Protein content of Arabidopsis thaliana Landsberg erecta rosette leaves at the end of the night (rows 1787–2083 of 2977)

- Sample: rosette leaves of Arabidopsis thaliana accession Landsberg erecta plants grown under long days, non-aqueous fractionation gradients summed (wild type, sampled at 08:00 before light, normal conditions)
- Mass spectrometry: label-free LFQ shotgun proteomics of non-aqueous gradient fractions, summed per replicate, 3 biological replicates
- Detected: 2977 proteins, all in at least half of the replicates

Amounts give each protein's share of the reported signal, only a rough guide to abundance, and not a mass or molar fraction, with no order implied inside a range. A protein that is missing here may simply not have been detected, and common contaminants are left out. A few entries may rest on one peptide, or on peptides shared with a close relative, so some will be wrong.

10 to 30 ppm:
id	name
At1g69250	Nuclear transport factor 2 (NTF2) family protein with RNA binding (RRM-RBD-RNP motifs) domain
At2g45640	Histone deacetylase complex subunit SAP18
At3g07170	Sterile alpha motif (SAM) domain-containing protein
At3g26720	Alpha-mannosidase At3g26720
AT4G12290.1	Copper amine oxidase family protein
AT5G57860.3	Ubiquitin-like superfamily protein
At5g64270	splicing factor, putative
FKBP17-2	Peptidyl-prolyl cis-trans isomerase FKBP17-2, chloroplastic
G6PD1	Glucose-6-phosphate 1-dehydrogenase 1, chloroplastic
KEA1	K(+) efflux antiporter 1, chloroplastic
LSM3B	Sm-like protein LSM3B
MBS2	Protein METHYLENE BLUE SENSITIVITY 2
SEC13B	Protein transport protein SEC13 homolog B
TRN1	Transportin-1

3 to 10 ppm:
gene_name	protein
AGD8	Probable ADP-ribosylation factor GTPase-activating protein AGD8
AHL14	AT-hook motif nuclear-localized protein 14
AHP3	Histidine-containing phosphotransfer protein 3
AIG2A	Protein AIG2 A
AIR12	Auxin-induced in root cultures protein 12
AIR3	Subtilisin-like protease SBT5.3
ARD4	Acireductone dioxygenase 4
ARP4	Actin-related protein 4
At1g04850	ubiquitin-associated (UBA)/TS-N domain-containing protein
At1g09620	Leucine--tRNA ligase, cytoplasmic
At1g12570	Glucose-methanol-choline (GMC) oxidoreductase family protein
At1g13190	RNA-binding (RRM/RBD/RNP motifs) family protein
At1g15470	Transducin/WD40 repeat-like superfamily protein
At1g16730	unknown protein 6
At1g18270	ketose-bisphosphate aldolase class-II family protein
At1g21065	unknown protein
At1g21660	Chaperone DnaJ-domain superfamily protein
At1g22280	Probable protein phosphatase 2C 9
At1g24300	GYF domain-containing protein
AT1G27540.2	Protein of unknown function (DUF295)
At1g48610	Putative DNA-binding protein At1g48610
At1g65270	unknown protein
At1g74260	Probable phosphoribosylformylglycinamidine synthase, chloroplastic/mitochondrial
At1g74640	alpha/beta-Hydrolases superfamily protein
At1g75510	Transcription initiation factor IIF, beta subunit
At1g77930	Chaperone DnaJ-domain superfamily protein
At1g78010	tRNA modification GTPase, putative
At1g79720	Eukaryotic aspartyl protease family protein
At2g17340	Damage-control phosphatase At2g17340
At2g20280	Zinc finger CCCH domain-containing protein 21
At2g20490	H/ACA ribonucleoprotein complex subunit 3-like protein
At2g20760	Clathrin light chain 1
At2g21250	NAD(P)-linked oxidoreductase superfamily protein
At2g21390	Coatomer subunit alpha-2
AT2G26740.1	soluble epoxide hydrolase
At2g28430	unknown protein
At2g30880	Pleckstrin homology (PH) domain-containing protein
At2g38610	KH domain-containing protein At2g38610
At2g45990	unknown protein
At3g02200	Proteasome component (PCI) domain protein
At3g04710	ankyrin repeat family protein
AT3G05090.2	Transducin/WD40 repeat-like superfamily protein
At3g07460	Protein of unknown function, DUF538
At3g07810	RNA-binding (RRM/RBD/RNP motifs) family protein
At3g09350	Fes1A
At3g15260	Probable protein phosphatase 2C 39
At3g20790	NAD(P)-binding Rossmann-fold superfamily protein
At3g27570	Sucrase/ferredoxin-like family protein
At3g28460	methyltransferases
At3g54760	dentin sialophosphoprotein-related
At3g58600	Adaptin ear-binding coat-associated protein 1 NECAP-1
At3g60440	Phosphoglycerate mutase family protein
At3g62110	Pectin lyase-like superfamily protein
At4g00165	Putative lipid-binding protein At4g00165
At4g01897	unknown protein
At4g08280	Thioredoxin superfamily protein
At4g08520	Coatomer subunit zeta-3
At4g09620	Mitochondrial transcription termination factor family protein
At4g10320	Isoleucine--tRNA ligase, cytoplasmic
At4g12340	copper ion binding
At4g13550	triglyceride lipases
At4g13720	Inosine triphosphate pyrophosphatase
At4g14930	Survival protein SurE-like phosphatase/nucleotidase
AT4G17100.1	
At4g21105	cytochrome-c oxidases
At4g21580	oxidoreductase, zinc-binding dehydrogenase family protein
AT4G23820.1	Pectin lyase-like superfamily protein
At4g28706	pfkB-like carbohydrate kinase family protein
At4g29480	Mitochondrial ATP synthase subunit G protein
AT4G30720.1	FAD/NAD(P)-binding oxidoreductase family protein
At4g32930	unknown protein
At4g34920	PLC-like phosphodiesterases superfamily protein
At4g36945	PLC-like phosphodiesterases superfamily protein
At4g37550	Acetamidase/Formamidase family protein
At4g37660	Ribosomal protein L12/ ATP-dependent Clp protease adaptor protein ClpS family protein
At4g39150	DNAJ heat shock N-terminal domain-containing protein
At5g01750	Protein LURP-one-related 15
At5g11420	BIIDXI-like protein At5g11420
At5g11770	NADH dehydrogenase [ubiquinone] iron-sulfur protein 7, mitochondrial
At5g12240	unknown protein
At5g13200	GEM-like protein 5
At5g14540	Protein of unknown function (DUF1421)
At5g19240	Uncharacterized GPI-anchored protein At5g19240
AT5G19820.1	ARM repeat superfamily protein
At5g24460	unknown protein
At5g26710	Glutamate--tRNA ligase, cytoplasmic
At5g35170	Adenylate kinase 5, chloroplastic
At5g46070	Guanylate-binding family protein
At5g48790	Domain of unknown function (DUF1995)
At5g55530	Calcium-dependent lipid-binding (CaLB domain) family protein
AT5G56350.1	Pyruvate kinase family protein
At5g57170	Tautomerase/MIF superfamily protein
AT5G59613.2	unknown protein
At5g64400	(thale cress) hypothetical protein
At5g66420	AT5g66420/K1F13_7
ATTI4	Defensin-like protein 196
BAG7	BAG family molecular chaperone regulator 7
BGLU18	Beta-D-glucopyranosyl abscisate beta-glucosidase
BGLU44	Beta-glucosidase 44
BIG5	Brefeldin A-inhibited guanine nucleotide-exchange protein 5
BTF3	Basic transcription factor 3
BXL4	Beta-D-xylosidase 4
BXL7	Probable beta-D-xylosidase 7
CAD5	Cinnamyl alcohol dehydrogenase 5
CAR8	Protein C2-DOMAIN ABA-RELATED 8
CAT1	Catalase-1
CDC48E	Cell division control protein 48 homolog E
CIA1	Protein CIA1
CLPD	Chaperone protein ClpD, chloroplastic
CML20	Probable calcium-binding protein CML20
CML50	Probable calcium-binding protein CML50
COR47	Dehydrin COR47
CRSP	CO(2)-response secreted protease
CS26	S-sulfo-L-cysteine synthase (O-acetyl-L-serine-dependent), chloroplastic
CSN4	COP9 signalosome complex subunit 4
CSP1	Cold shock protein 1
CSP3	Cold shock domain-containing protein 3
CSY3	Citrate synthase 3, peroxisomal
CXE7	Probable carboxylesterase 7
CYC1-2	Cytochrome c1 2, heme protein, mitochondrial
CYP74B2	Probable inactive linolenate hydroperoxide lyase
CYSTM8	Protein CYSTEINE-RICH TRANSMEMBRANE MODULE 8
DAAT	D-amino-acid transaminase, chloroplastic
DHS1	Phospho-2-dehydro-3-deoxyheptonate aldolase 1, chloroplastic
DJ1F	DJ-1 protein homolog F
DRP1C	Phragmoplastin DRP1C
DSK2A	Ubiquitin domain-containing protein DSK2a
DXS	1-deoxy-D-xylulose-5-phosphate synthase, chloroplastic
EBM	Mannosylglycoprotein endo-beta-mannosidase
EDD1	Glycine--tRNA ligase, chloroplastic/mitochondrial 2
EFTS	Elongation factor Ts, mitochondrial
EIF(ISO)4G2	Eukaryotic translation initiation factor isoform 4G-2
EMB2247	Valine--tRNA ligase, chloroplastic/mitochondrial 2
EMB2768	Tyrosine--tRNA ligase, chloroplastic/mitochondrial
ENO3	Cytosolic enolase 3
ENODL15	Early nodulin-like protein 15
ERDJ3B	DnaJ protein ERDJ3B
FER4	Ferritin-4, chloroplastic
FIB1	rRNA 2'-O-methyltransferase fibrillarin 1
FKBP20-1	Peptidyl-prolyl cis-trans isomerase FKBP20-1
FLA7	Fasciclin-like arabinogalactan protein 7
FLN1	Fructokinase-like 1, chloroplastic
FMT	Clustered mitochondria protein
FSD2	Superoxide dismutase [Fe] 2, chloroplastic
FTSH9	ATP-dependent zinc metalloprotease FTSH 9, chloroplastic
FYPP1	Phytochrome-associated serine/threonine-protein phosphatase 1
GAPCP1	Glyceraldehyde-3-phosphate dehydrogenase GAPCP1, chloroplastic
GASA14	Gibberellin-regulated protein 14
GDPD5	Glycerophosphodiester phosphodiesterase GDPD5
GER2	Putative GDP-L-fucose synthase 2
GFA2	Chaperone protein dnaJ GFA2, mitochondrial
GID8	Protein GID8 homolog
GLCNAC1PUT2	UDP-N-acetylglucosamine diphosphorylase 2
GLPK	Glycerol kinase
GSTU27	Glutathione S-transferase U27
HACL	2-hydroxyacyl-CoA lyase
HAT	Zinc finger BED domain-containing protein DAYSLEEPER
HCF164	Thioredoxin-like protein HCF164, chloroplastic
HDA14	Histone deacetylase 14, chloroplastic
HDT3	Histone deacetylase HDT3
HMT-2	Homocysteine S-methyltransferase 2
HPCA1	Leucine-rich repeat receptor protein kinase HPCA1
HPR2	Glyoxylate/hydroxypyruvate reductase A HPR2
HTR2	Histone H3.1
IBI1	Aspartate--tRNA ligase 2, cytoplasmic
IDD5	Protein indeterminate-domain 5, chloroplastic
IF3-4	Translation initiation factor IF3-4, chloroplastic
ILL1	IAA-amino acid hydrolase ILR1-like 1
INDH	Iron-sulfur protein required for NADH dehydrogenase, mitochondrial
ITPK1	Inositol-tetrakisphosphate 1-kinase 1
JMJ30	Lysine-specific demethylase JMJ30
KIN1	Stress-induced protein KIN1
KPNB1	Importin subunit beta-1
LACS4	Long chain acyl-CoA synthetase 4
LACS6	Long chain acyl-CoA synthetase 6, peroxisomal
LAP3	Leucine aminopeptidase 3, chloroplastic
LARP6B	La-related protein 6B
LHCB3	Chlorophyll a-b binding protein 3, chloroplastic
LIL3.2	Light-harvesting complex-like protein 3 isotype 2, chloroplastic
LIP1	Lipoyl synthase, mitochondrial
LSF2	Phosphoglucan phosphatase LSF2, chloroplastic
LSH10	Protein LIGHT-DEPENDENT SHORT HYPOCOTYLS 10
LTP3	Non-specific lipid-transfer protein 3
LTPG1	Non-specific lipid transfer protein GPI-anchored 1
LTPG6	Non-specific lipid transfer protein GPI-anchored 6
MAP70.1	Microtubule-associated protein 70-1
MEE14	CCG-binding protein 1
MIC10	MICOS complex subunit MIC10
MOS1	Protein MODIFIER OF SNC1 1
MOS4	Pre-mRNA-splicing factor SPF27 homolog
MPK4	Mitogen-activated protein kinase 4
MSI2	WD-40 repeat-containing protein MSI2
MTK	Methylthioribose kinase
NAD-ME1	NAD-dependent malic enzyme 1, mitochondrial
ndhI	NAD(P)H-quinone oxidoreductase subunit I, chloroplastic
NFYC9	Nuclear transcription factor Y subunit C-9
NSF	Vesicle-fusing ATPase
NSP5	Thiohydroximate-O-sulfate sulfur/sulfate-lyase (nitrile-forming) NSP5
NTF2A	Nuclear transport factor 2A
NUP1	Nuclear pore complex protein NUP1
NUP98A	Nuclear pore complex protein NUP98A
OEP24B	Outer envelope pore protein 24B, chloroplastic
OEP37	Outer envelope pore protein 37, chloroplastic
OTU5	OVARIAN TUMOR DOMAIN-containing deubiquitinating enzyme 5
OVA2	Isoleucine--tRNA ligase, chloroplastic/mitochondrial
OVA9	Glutamine--tRNA ligase, cytoplasmic
P2	NADP-dependent alkenal double bond reductase P2
P4H7	Probable prolyl 4-hydroxylase 7
P5CSB	Delta-1-pyrroline-5-carboxylate synthase B
P67	Pentatricopeptide repeat-containing protein At4g16390, chloroplastic
PAE12	Pectin acetylesterase 12
PAL3	Phenylalanine ammonia-lyase 3
PBP1	PYK10-binding protein 1
PCK1	Phosphoenolpyruvate carboxykinase (ATP) 1
PDIL2-3	Protein disulfide-isomerase 2-3
PER39	Peroxidase 39
PFD3	Prefoldin subunit 3
PFD4	Prefoldin subunit 4
PFK7	ATP-dependent 6-phosphofructokinase 7
PGD1	6-phosphogluconate dehydrogenase, decarboxylating 1, chloroplastic
PGR5	Protein PROTON GRADIENT REGULATION 5, chloroplastic
PHOS34	Universal stress protein PHOS34
PME18	Pectinesterase/pectinesterase inhibitor 18
PMI1	Protein PLASTID MOVEMENT IMPAIRED 1
PP2AB1	Serine/threonine protein phosphatase 2A 55 kDa regulatory subunit B alpha isoform
PPI1	Proton pump-interactor 1
PRIN2	Protein PLASTID REDOX INSENSITIVE 2, chloroplastic
PTAC7	Protein PLASTID TRANSCRIPTIONALLY ACTIVE 7
PTP1	Protein-tyrosine-phosphatase PTP1
PUR7	Phosphoribosylaminoimidazole-succinocarboxamide synthase, chloroplastic
PXG3	Probable peroxygenase 3
QPT	Nicotinate-nucleotide pyrophosphorylase [carboxylating], chloroplastic
RABG3A	Ras-related protein RABG3a
RBCX2	Chaperonin-like RbcX protein 2, chloroplastic
RBP47B	Polyadenylate-binding protein RBP47B
RECA	DNA repair protein recA homolog 1, chloroplastic
RGP5	Probable UDP-arabinopyranose mutase 5
RH14	DEAD-box ATP-dependent RNA helicase 14
RH50	DEAD-box ATP-dependent RNA helicase 50
RHM2	Trifunctional UDP-glucose 4,6-dehydratase/UDP-4-keto-6-deoxy-D-glucose 3,5-epimerase/UDP-4-keto-L-rhamnose-reductase RHM2
RIBA2	Monofunctional riboflavin biosynthesis protein RIBA 2, chloroplastic
RPI1	Probable ribose-5-phosphate isomerase 1
RPL10AA	Large ribosomal subunit protein uL1z
RPL13AD	Large ribosomal subunit protein uL13w
RPN2	Dolichyl-diphosphooligosaccharide--protein glycosyltransferase subunit 2
RPN2A	26S proteasome non-ATPase regulatory subunit 1 homolog A
RPN8A	26S proteasome non-ATPase regulatory subunit 7 homolog A
RPP1B	Large ribosomal subunit protein P1z
RPS23B	Small ribosomal subunit protein uS12y
rps8	Small ribosomal subunit protein uS8c
SBE2.1	1,4-alpha-glucan-branching enzyme 2-1, chloroplastic/amyloplastic
SBT1.6	Subtilisin-like protease SBT1.6
SBT1.8	Subtilisin-like protease SBT1.8
SDR	Tropinone reductase homolog At2g29360
SDR3a	Short-chain dehydrogenase reductase 3a
SE	Serrate RNA effector molecule
SH3P3	SH3 domain-containing protein 3
SIRB	Sirohydrochlorin ferrochelatase, chloroplastic
SPP	Stromal processing peptidase, chloroplastic
SPR1	Protein SPIRAL1
SRC2	Protein SRC2 homolog
SYP71	Syntaxin-71
TIC55	Protein TIC 55, chloroplastic
TOC33	Translocase of chloroplast 33, chloroplastic
TOC34	Translocase of chloroplast 34, chloroplastic
TTG1	Protein TRANSPARENT TESTA GLABRA 1
UBC27	Ubiquitin-conjugating enzyme E2 27
UBC36	Ubiquitin-conjugating enzyme E2 36
UBP12	Ubiquitin C-terminal hydrolase 12
UBP13	Ubiquitin C-terminal hydrolase 13
UGT74C1	UDP-glycosyltransferase 74C1
UGT88A1	UDP-glycosyltransferase 88A1
USP	UDP-sugar pyrophosphorylase
VHA-a3	V-type proton ATPase subunit a3
VPS29	Vacuolar protein sorting-associated protein 29
VTE1	Tocopherol cyclase, chloroplastic
WCRKC1	Thioredoxin-like 3-1, chloroplastic
WHY3	Single-stranded DNA-binding protein WHY3, chloroplastic
WLIM2B	LIM domain-containing protein WLIM2b
XCP2	Cysteine protease XCP2
XK1	D-ribulose kinase
XK2	Xylulose kinase 2
ZDS1	Zeta-carotene desaturase, chloroplastic/chromoplastic